Os05g0437300, Os05g0437300 protein in Oryza sativa [Q0DHV7]

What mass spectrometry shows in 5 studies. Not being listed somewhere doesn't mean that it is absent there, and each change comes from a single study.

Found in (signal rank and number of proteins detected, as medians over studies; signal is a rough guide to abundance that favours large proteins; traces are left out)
- shoot | #1800 of 4300 (1 study)
- shoot (Oryza sativa with Rhizoctonia solani) | #2000 of 4300 (1 study)
- seedling | #2000 of 4200 (1 study)
- leaf | #3300 of 7500 (3 studies, 2200 to 3500)
- seed | #3100 of 6000 (1 study)